CELE_F12F6.1 (BEN domain-containing protein) in Caenorhabditis elegans

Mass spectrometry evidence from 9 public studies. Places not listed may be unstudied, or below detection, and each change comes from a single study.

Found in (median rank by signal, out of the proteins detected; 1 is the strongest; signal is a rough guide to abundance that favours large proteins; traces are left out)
* young adult; rank 2200 of 5400 (1 study)
* whole animal; rank 2500 of 5200 (2 studies, 2400 to 2700)
* whole organism; rank 2800 of 4800 (4 studies, 1300 to 3300)

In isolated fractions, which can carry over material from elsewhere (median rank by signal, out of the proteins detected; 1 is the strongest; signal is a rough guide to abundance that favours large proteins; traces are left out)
* whole-animal lysate, insoluble fraction; rank 98 of 2700 (1 study)
* whole-animal lysate, soluble fraction; rank 400 of 4000 (1 study)

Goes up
* whole Caenorhabditis elegans worms; ufd-3 mutant vs wild type: 2.5× (n=3)
* whole adult Caenorhabditis elegans worms fed E. coli HT115; ncl-1 RNAi vs control RNAi at adult day 2: 1.8× (n=5)
* whole adult Caenorhabditis elegans worms fed E. coli HT115; adult day 12 vs adult day 2, both control RNAi: 1.5× (n=5)